## Secreted proteins in Mycobacterium marinum culture filtrate

Wild-type Mycobacterium marinum was grown in buffered 7H9 broth with low Tween-80 for two days, and proteins released into the culture supernatant were collected. In this study cultures received no tyloxapol or one of two low concentrations of this non-ionic detergent, which the authors found suppresses secretion of part of the ESX-1 type VII secretion system's substrates. The tyloxapol level for this run is not specified. ESX-1 exports EsxA (ESAT-6), EsxB (CFP-10) and the Esp proteins and is needed for the bacterium's membrane-lysing activity.

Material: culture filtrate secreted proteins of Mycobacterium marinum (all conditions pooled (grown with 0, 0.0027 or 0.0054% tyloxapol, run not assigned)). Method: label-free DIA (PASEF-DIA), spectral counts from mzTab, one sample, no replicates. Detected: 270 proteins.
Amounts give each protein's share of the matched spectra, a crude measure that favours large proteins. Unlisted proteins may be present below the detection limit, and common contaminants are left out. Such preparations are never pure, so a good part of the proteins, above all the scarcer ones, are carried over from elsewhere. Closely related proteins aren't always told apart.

rank	symbol	accession	protein name	amount (%)
1	espB	B2HNQ9	ESX-1 secretion-associated protein EspB	4.6
2	mpt64	B2HMP6	Immunogenic protein Mpt64	4.4
3	esxA	B2HNQ2	ESAT-6-like protein	4.1
4	MMAR_5440	B2HMS8	ESX-1 secretion-associated protein EspF	3.9
5	esxB_1	B2HJI8	ESAT-6-like protein	3.7
6	MMAR_5439	B2HMS7	Conserved hypothetical transmembrane protein	3.4
7	MMAR_2949	B2HEX0	Peptidyl-prolyl cis-trans isomerase	2.1
8	cfp2	B2HM84	Low molecular weight antigen Cfp2	1.9
9	MMAR_0110	B2HJB2	Oxidoreductase	1.7
10	MMAR_1179	B2HDS1	Oxidoreductase	1.7
11	plcB	B2HK41	phospholipase C	1.3
12	MMAR_1553	B2HGL9	Conserved hypothetical secreted protein	1.2
13	apa	B2HD42	Alanine and proline-rich secreted protein Apa	1.1
14	fbpA	B2HMK3	Secreted antigen 85-A FbpA	1
15	fbpC	B2HLP6	Secreted antigen 85-C FbpC	0.95
16	MMAR_5455	B2HNQ7	Conserved hypothetical alanine and proline rich protein	0.93
17	plcB_5	B2HL96	phospholipase C	0.93
18	MMAR_0695	B2HPX7	Conserved hypothetical secreted protein	0.81
19	MMAR_0896	B2HRP1	Uncharacterized protein	0.76
20	MMAR_1216	B2HDV8	Acid phosphatase	0.74
21	MMAR_2839	B2HDZ9	Immunogenic protein Mpt63	0.74
22	MMAR_4953	B2HHV7	PE-PGRS family protein	0.72
23	plcB_4	B2HL97	phospholipase C	0.72
24	MMAR_1442	B2HFQ1	PE-PGRS family protein	0.72
25	mmpS5_2	B2HHT8	Conserved transmembrane protein, MmpS5_2	0.67
26	MMAR_0722	B2HQ04	Serine/threonine protein kinase	0.67
27	fbpB	B2HD82	Acyl-CoA:diacylglycerol acyltransferase	0.65
28	dacB	B2HJL0	D-alanyl-D-alanine carboxypeptidase DacB	0.65
29	cut3	B2HCY2	Cutinase	0.63
30	pepA	B2HLP2	Serine protease PepA	0.63
31	MMAR_2929	B2HE88	Conserved hypothetical secreted protein	0.63
32	MMAR_1129	B2HD13	PPE family protein	0.63
33	MMAR_2381	B2HQ87	Inv protein	0.58
34	iipA	B2HPC9	Mycobacterial invasion and intracellular persistence protein, IipA	0.58
35	PPE10	B2HQQ1	PPE family protein PPE10	0.53
36	MMAR_2047	B2HM33	Exported alanine and valine rich protein	0.51
37	MMAR_1402	B2HFL6	PPE family protein	0.51
38	MMAR_0777	B2HQR7	Conserved secreted protein	0.51
39	groES	B2HD09	Co-chaperonin GroES	0.51
40	fbpD	B2HMK2	Secreted Mpt51/Mpb51 antigen protein FbpD	0.51
41	MMAR_4124	B2HRA0	Conserved hypothetical secreted protein	0.51
42	mpt70	B2HJP7	Major secreted immunogenic protein Mpt70	0.49
43	plcB_1	B2HNI0	phospholipase C	0.49
44	MMAR_1554	B2HGM0	Conserved hypothetical secreted protein	0.49
45	MMAR_3530	B2HK07	Uncharacterized protein	0.49
46	MMAR_2517	B2HRT8	PPE family protein, PPE23	0.49
47	MMAR_1497	B2HGG2	PPE family protein, PPE28	0.46
48	MMAR_2235	B2HP80	PE-PGRS family protein, PE16	0.46
49	MMAR_3316	B2HHP4	PE-PGRS family protein	0.46
50	MMAR_3570	B2HK44	PE-PGRS family protein	0.46
51	MMAR_0225	B2HKI9	Conserved hypothetical secreted protein	0.46
52	mtc28	B2HIA1	Secreted proline rich protein Mtc28	0.44
53	MMAR_3508	B2HJY5	Conserved hypothetical secreted protein	0.42
54	MMAR_0316	B2HLN4	Conserved hypothetical secreted protein	0.42
55	cut1	B2HQY3	Cutinase Cut1	0.42
56	MMAR_3583	B2HL23	Conserved hypothetical membrane protein	0.42
57	celA	B2HJA9	Glucanase	0.39
58	MMAR_5087	B2HJ28	Conserved membrane protein	0.39
59	MMAR_5156	B2HK65	Conserved hypothetical protease	0.39
60	esxN_1	B2HDH7	ESAT-6-like protein	0.39
61	MMAR_1991	B2HLX7	Conserved transmembrane alanine and glycine rich protein	0.39
62	espA	B2HRE2	ESX-1 secretion-associated protein A, EspA	0.37
63	cyp278A1	B2HE37	Cytochrome P450 278A1 Cyp278A1	0.37
64	MMAR_4371	B2HT57	Glycosyl hydrolase	0.37
65	MMAR_5233	B2HKE1	N-acetylmuramoyl-L-alanine amidase	0.37
66	MMAR_4704	B2HFE6	Conserved hypothetical secreted protein	0.37
67	MMAR_5047	B2HIY8	PPE family protein	0.37
68	MMAR_0858	B2HRK4	Acyl-CoA:diacylglycerol acyltransferase	0.37
69	MMAR_2902	B2HE62	Beta-1,3-glucanase	0.37
70	MMAR_3963	B2HPL9	Conserved hypothetical secreted protein	0.37
71	MMAR_1665	B2HHI3	Conserved hypothetical membrane protein	0.37
72	MMAR_1274	B2HEM5	LytR family transcriptional regulator	0.35
73	iipB	B2HPD0	Mycobacterial invasion and intracellular persistence protein, IipB	0.35
74	MMAR_0370	B2HLT8	PE family protein	0.35
75	blaC	B2HFS3	Beta-lactamase	0.35
76	MMAR_4048	B2HQG3	Conserved secreted protein	0.32
77	MMAR_0567	B2HNY9	Beta-1,3-glucanase	0.32
78	dnaK	B2HPS1	Chaperone protein DnaK	0.32
79	acn	B2HPC7	Aconitate hydratase A	0.32
80	pks5	B2HQ46	Probable polyketide synthase Pks5	0.32
81	glnA1	B2HHL7	Glutamine synthetase	0.32
82	MMAR_3333	B2HHR1	Lipoprotein	0.3
83	lprL	B2HQ70	Lipoprotein, LprL	0.3
84	MMAR_1911	B2HKT9	Conserved hypothetical secreted protein	0.3
85	MMAR_4900	B2HH49	Conserved hypothetical secreted protein	0.3
86	tal	B2HP98	Transaldolase	0.28
87	MMAR_2151	B2HNA2	Conserved hypothetical membrane protein	0.28
88	plcB_3	B2HKP6	phospholipase C	0.28
89	MMAR_2049	B2HM35	Conserved secreted protein	0.28
90	MMAR_1670	B2HHI8	Conserved membrane protein	0.28
91	dsbF	B2HIZ8	Soluble secreted antigen MPT53	0.28
92	MMAR_0435	B2HMW3	Conserved secretory protein	0.28
93	mdh	B2HRH5	Malate dehydrogenase	0.28
94	MMAR_1678	B2HID4	Conserved hypothetical membrane protein	0.28
95	glcB	B2HSY2	Malate synthase G	0.25
96	MMAR_3666	B2HLA6	PPE family protein	0.25
97	lprO	B2HMV0	Lipoprotein LprO	0.25
98	MMAR_2953	B2HEX4	Conserved hypothetical secreted protein	0.25
99	pecA	B2HE92	PE cleavage protein A	0.25
100	MMAR_1514	B2HGH9	PPE family protein, PPE51_1	0.25
101	MMAR_0431	B2HMV9	PE-PGRS family protein	0.25
102	lprF	B2HND9	Conserved lipoprotein LprF	0.25
103	MMAR_0559	B2HNY1	Conserved exported protein	0.25
104	MMAR_4919	B2HH68	Acyl-CoA:diacylglycerol acyltransferase	0.25
105	MMAR_4153	B2HRC9	Conserved hypothetical secreted protein	0.23
106	MMAR_0383	B2HLV1	PE family protein	0.23
107	MMAR_2459	B2HR23	PE-PGRS family protein	0.23
108	MMAR_4554	B2HED5	PPE family protein	0.23
109	MMAR_3346	B2HHS4	Conserved hypothetical secreted protein	0.23
110	MMAR_3871	B2HNM9	Conserved hypothetical secreted protein	0.23
111	MMAR_3661	B2HLA1	PPE family protein	0.23
112	MMAR_2586	B2HS02	Conserved secreted protein	0.23
113	cfp21	B2HE93	Cutinase	0.23
114	pepN	B2HNH4	Aminopeptidase N	0.23
115	MMAR_1009	B2HSK8	Conserved hypothetical transmembrane protein	0.23
116	MMAR_1674	B2HID0	Beta-lactamase	0.23
117	lprG	B2HP65	Conserved lipoprotein LprG	0.23
118	MMAR_2704	B2HSX3	Conserved protein	0.23
119	MMAR_0855	B2HRK1	Conserved hypothetical secreted protein	0.23
120	MMAR_3402	B2HIS1	PE-PGRS family protein	0.23
121	pgk	B2HP85	Phosphoglycerate kinase	0.23
122	fixB	B2HIE1	Electron transfer flavoprotein subunit alpha	0.23
123	lppX	B2HIL8	Conserved lipoprotein LppX	0.23
124	sucC	B2HED1	Succinate--CoA ligase [ADP-forming] subunit beta	0.21
125	htrA	B2HS44	Serine protease HtrA (DegP protein)	0.21
126	MMAR_5067	B2HJ08	Conserved hypothetical secreted protein	0.21
127	MMAR_2331	B2HQ37	HpcH/HpaI aldolase/citrate lyase domain-containing protein	0.21
128	plcB_6	B2HFG4	phospholipase C	0.21
129	fbpC_2	B2HED7	Secreted antigen 85-C FbpC_2	0.21
130	MMAR_3295	B2HHM3	Exported protease	0.21
131	MMAR_4644	B2HF85	Conserved hypothetical exported protein	0.19
132	atpD	B2HQK2	ATP synthase subunit beta	0.19
133	MMAR_2010	B2HLZ6	PE-PGRS family protein	0.19
134	MMAR_2692	B2HSW1	Trypsin	0.19
135	MMAR_1620	B2HHD8	Uncharacterized protein	0.19
136	MMAR_3837	B2HNJ4	Cutinase	0.16
137	MMAR_4802	B2HG94	Chitinase/cellulase	0.16
138	MMAR_1130	B2HD15	PPE family protein	0.16
139	pepD	B2HEA8	Serine protease PepD	0.16
140	mpt53	B2HJP4	Soluble secreted antigen MPT53	0.16
141	lpd	B2HQS5	Dihydrolipoyl dehydrogenase	0.16
142	aceAb	B2HDC4	isocitrate lyase	0.16
143	gltA2	B2HF81	Citrate synthase	0.16
144	gabD1	B2HN15	Succinate-semialdehyde dehydrogenase	0.16
145	fadA3	B2HT79	Beta-ketoacyl CoA thiolase FadA3	0.16
146	katG	B2HE73	Catalase-peroxidase	0.16
147	prsA	B2HDJ1	Ribose-phosphate pyrophosphokinase	0.16
148	ppiA	B2HI56	Peptidyl-prolyl cis-trans isomerase	0.16
149	dnaN	B2HI47	Beta sliding clamp	0.16
150	MMAR_4277	B2HSA8	Low molecular weight T-cell antigen TB8.4	0.16
151	MMAR_2921	B2HE80	Acid stress chaperone HdeA	0.16
152	sucD	B2HED0	Succinate--CoA ligase	0.16
153	acpM	B2HHR5	Acyl carrier protein	0.16
154	MMAR_5135	B2HJ76	PE-PGRS family protein, PE_PGRS15	0.16
155	MMAR_2891	B2HE51	Conserved hypothetical secreted protein	0.14
156	MMAR_2551	B2HRW8	PE-PGRS family protein	0.14
157	MMAR_4319	B2HT04	PPE family protein	0.14
158	MMAR_0908	B2HRQ3	Conserved protein	0.14
159	MMAR_3568	B2HK42	Conserved hypothetical proline-rich protein	0.14
160	MMAR_0384	B2HLV2	PE family protein, PE4	0.14
161	rplL	B2HSI9	Large ribosomal subunit protein bL12	0.14
162	phoS2	B2HEG0	Phosphate-binding protein	0.14
163	tuf	B2HSL3	Elongation factor Tu	0.14
164	MMAR_2894	B2HE54	PE family protein	0.14
165	MMAR_4849	B2HGZ8	TIGR04255 family protein	0.14
166	MMAR_3763	B2HMF9	PE-PGRS family protein	0.14
167	mmpS5	B2HSK5	Conserved transmembrane proteinm, MmpS5	0.14
168	ppiB	B2HN77	Peptidyl-prolyl cis-trans isomerase	0.14
169	echA3	B2HSG1	Enoyl-CoA hydratase, EchA3	0.14
170	cut4	B2HCY1	Cutinase	0.14
171	esxM	B2HSU3	ESAT-6-like protein EsxM	0.14
172	greA	B2HT73	Transcription elongation factor GreA	0.14
173	gdpD	B2HRD8	Glycerolphosphodiesterase GdpD	0.14
174	lppW	B2HJL6	Conserved alanine rich lipoprotein LppW	0.14
175	mas	B2HIM2	Phthioceranic/hydroxyphthioceranic acid synthase	0.14
176	lpqR	B2HG92	D-alanyl-D-alanine dipeptidase	0.14
177	MMAR_1469	B2HGD4	PPE family protein	0.12
178	tpiA	B2HP86	Triosephosphate isomerase	0.12
179	tpx	B2HE20	Thiol peroxidase	0.12
180	MMAR_4321	B2HT06	PE family protein	0.12
181	MMAR_1513	B2HGH8	PPE family protein, PPE51	0.12
182	MMAR_4979	B2HHY3	Conserved hypothetical secreted protein	0.12
183	serC	B2HF89	Phosphoserine aminotransferase	0.12
184	MMAR_4884	B2HH33	phosphoserine phosphatase	0.12
185	MMAR_2591	B2HS07	PPE family protein, PPE8	0.12
186	MMAR_0382	B2HLV0	PE-PGRS family protein	0.12
187	lpqH	B2HLI7	19 kDa lipoprotein antigen LpqH	0.12
188	MMAR_3105	B2HFX6	PE-PGRS family protein	0.12
189	esxN_4	B2HL99	ESAT-6-like protein	0.12
190	MMAR_1541	B2HGK7	Conserved hypothetical membrane protein	0.12
191	MMAR_2772	B2HD77	Resuscitation-promoting factor-like protein	0.12
192	cfp29	B2HH42	Type 1 encapsulin shell protein	0.12
193	MMAR_0372	B2HLU0	PE family protein	0.12
194	MMAR_2632	B2HSQ4	Conserved membrane protein	0.12
195	MMAR_0746	B2HQN6	Tuberculin related peptide	0.12
196	fba	B2HPV3	Fructose-bisphosphate aldolase	0.12
197	tkt	B2HP99	Transketolase	0.12
198	MMAR_5448	B2HNQ0	PPE family protein	0.12
199	MMAR_0926	B2HRS1	PPE family protein	0.12
200	lppN	B2HIN5	Lipoprotein LppN	0.12
201	MMAR_1744	B2HIJ9	Aldo-keto reductase MMAR_1744	0.12
202	putA_1	B2HQS0	Probable aldehyde dehydrogenase	0.12
203	MMAR_3540	B2HK15	Conserved hypothetical secreted protein	0.12
204	ssb	B2HIB8	Single-stranded DNA-binding protein	0.12
205	MMAR_0022	B2HI67	Conserved protein	0.12
206	cbhK	B2HGX0	Adenosine kinase	0.093
207	frr	B2HJP0	Ribosome-recycling factor	0.093
208	atpA	B2HQK4	ATP synthase subunit alpha	0.093
209	metC	B2HDS7	O-acetylhomoserine sulfhydrylase MetC	0.093
210	MMAR_2890	B2HE50	Conserved hypothetical secreted protein	0.093
211	pstS2	B2HEF6	Phosphate-binding protein	0.093
212	MMAR_1135	B2HD20	Anti-sigma-D factor RsdA sigma factor binding region domain-containing protein	0.093
213	MMAR_2802	B2HDA7	Conserved membrane protein	0.093
214	MMAR_5453	B2HNQ5	Conserved hypothetical alanine rich secreted protein	0.093
215	MMAR_3985	B2HPP1	Conserved hypothetical secreted protein	0.093
216	dacC	B2HDT4	Penicillin-binding protein DacC	0.093
217	trxC	B2HNS9	Thioredoxin	0.093
218	MMAR_1199	B2HDU1	PE-PGRS family protein	0.093
219	sodA	B2HMN2	Superoxide dismutase	0.093
220	MMAR_2951	B2HEX2	Chitinase/cellulase	0.093
221	mihF	B2HP46	Integration host factor	0.093
222	MMAR_2429	B2HQZ3	Transcriptional regulatory protein PdtaR	0.093
223	mmaA4	B2HSH5	Methoxy mycolic acid synthase 4, MmaA4	0.093
224	MMAR_2908	B2HE68	Cutinase	0.093
225	wrbA	B2HHK6	Multimeric flavodoxin WrbA	0.093
226	MMAR_1370	B2HFI4	endopeptidase La	0.093
227	MMAR_1139	B2HD24	PPE family protein	0.093
228	MMAR_4999	B2HI03	PE-PGRS family protein	0.093
229	MMAR_5241	B2HKE9	Conserved transcriptional regulator	0.093
230	fadE4	B2HN13	Acyl-CoA dehydrogenase FadE4	0.093
231	gap	B2HP84	Glyceraldehyde-3-phosphate dehydrogenase	0.093
232	MMAR_1008	B2HSK7	Conserved hypothetical membrane protein	0.093
233	esxA_1	B2HJI9	ESAT-6-like protein	0.093
234	MMAR_4187	B2HRG4	PPE family protein	0.07
235	MMAR_4135	B2HRB1	Beta-carbonic anhydrase 1	0.07
236	esxP	B2HDH6	ESAT-6-like protein	0.07
237	metK	B2HP50	S-adenosylmethionine synthase	0.07
238	MMAR_4858	B2HH07	Regulatory protein MsrR	0.07
239	MMAR_3467	B2HIY0	PE family protein	0.07
240	MMAR_5216	B2HKC4	Conserved hypothetical secreted protein	0.07
241	cysK1	B2HL85	Cysteine synthase	0.07
242	MMAR_3652	B2HL92	Conserved hypothetical secreted protein	0.07
243	MMAR_0344	B2HLR2	Conserved protein	0.07
244	lpqN	B2HSE9	Conserved lipoprotein, LpqN	0.07
245	MMAR_0802	B2HQU2	Conserved hypothetical secreted protein	0.07
246	efp	B2HND2	Elongation factor P	0.07
247	echA8	B2HT82	Probable enoyl-CoA hydratase echA8	0.07
248	echA9	B2HT81	3-hydroxyisobutyryl-CoA hydrolase	0.07
249	pckG	B2HMX9	Phosphoenolpyruvate carboxykinase [GTP]	0.07
250	espG5	B2HSU5	ESX-5 secretion-associated protein EspG5	0.07
251	MMAR_4416	B2HDD9	Conserved hypothetical secreted protein	0.07
252	MMAR_2878	B2HE38	SnoaL-like domain-containing protein	0.07
253	MMAR_1374	B2HFI8	Peptidyl-prolyl cis-trans isomerase	0.07
254	cspA	B2HGB5	Probable cold shock protein A	0.07
255	MMAR_1619	B2HHD7	Hypothetical secreted protein	0.07
256	fecB	B2HHG8	FEIII-dicitrate-binding periplasmic lipoprotein FecB	0.07
257	MMAR_5013	B2HI17	PE-PGRS family protein	0.07
258	cspA_1	B2HJ81	Probable cold shock protein A	0.07
259	nirA_2	B2HMA6	assimilatory sulfite reductase (ferredoxin)	0.07
260	MMAR_3839	B2HNJ7	Conserved hypothetical secreted protein	0.07
261	mycP3	B2HNX2	Membrane-anchored mycosin MycP3	0.07
262	MMAR_0685	B2HPW7	PPE family protein	0.07
263	groEL2	B2HQP9	Chaperonin GroEL	0.07
264	umaA	B2HQT4	Mycolic acid synthase UmaA	0.07
265	hbhA	B2HQU0	Iron-regulated heparin binding hemagglutinin HbhA	0.07
266	lprA	B2HRC8	Lipoprotein LprA	0.07
267	MMAR_2594	B2HS10	Conserved secreted protein	0.07
268	fum	B2HT54	Fumarate hydratase class II	0.07
269	cbs	B2HT76	Cystathionine beta-synthase	0.07
270	mycP5	B2HSU7	Proline rich membrane-anchored mycosin MycP5	0.07

The most abundant proteins are ESX-1 substrates (EspB, EsxA, EsxB, EspF), alongside classic Sec-exported antigens such as Mpt64, Apa, Mpt63, Mpt70 and the antigen 85 complex. Phospholipases C, cutinases and many PE, PPE and PE-PGRS family proteins also rank highly. Culture filtrates carry some cytoplasmic proteins from lysed cells, which likely explains GroES, acyl carrier protein, single-stranded DNA-binding protein and integration host factor.